# Secretome of mouse RAW 264.7 macrophages 6 h after a single LPS stimulation versus untreated cells

Lipopolysaccharide (LPS) from Gram-negative bacteria binds Toll-like receptor 4 on macrophages and rapidly induces inflammatory cytokines and chemokines. Mouse RAW 264.7 macrophages in serum-free medium were exposed once to 100 ng/mL LPS for 6 h. Their conditioned medium was compared with that of untreated cells using stable-isotope labelling.

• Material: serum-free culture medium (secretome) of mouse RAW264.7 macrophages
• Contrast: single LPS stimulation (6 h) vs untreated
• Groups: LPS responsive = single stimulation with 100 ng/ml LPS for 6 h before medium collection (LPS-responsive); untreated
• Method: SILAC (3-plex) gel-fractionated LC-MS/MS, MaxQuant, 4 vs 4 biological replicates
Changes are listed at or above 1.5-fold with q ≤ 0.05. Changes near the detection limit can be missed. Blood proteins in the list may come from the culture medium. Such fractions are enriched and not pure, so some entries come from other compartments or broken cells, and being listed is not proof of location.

Of 603 proteins tested, 6 were higher and 2 lower in “LPS responsive” than in “untreated”.

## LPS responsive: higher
symbol	name	fold	q
Tnf	Tumor necrosis factor	46×	0.02
Ccl4	C-C motif chemokine 4	8.9×	0.02
H2-Q8/H2-Q7	H-2 class I histocompatibility antigen, Q8 alpha chain	2.5×	0.03
H2-T23	H-2 class I histocompatibility antigen, D-37 alpha chain	2.5×	0.02
H2-L	H-2 class I histocompatibility antigen, L-D alpha chain	2.3×	0.03
H2-D1	H-2 class I histocompatibility antigen, D-P alpha chain	2.3×	0.02

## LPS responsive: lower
gene_name	protein	fold	q
Blvrb	Flavin reductase (NADPH)	2.3×	0.02
Csf1r	Macrophage colony-stimulating factor 1 receptor	1.7×	0.02

Tumor necrosis factor and the chemokine CCL4, hallmark early products of TLR4 signalling, rise most strongly. Several MHC class I heavy chains also increase in the medium.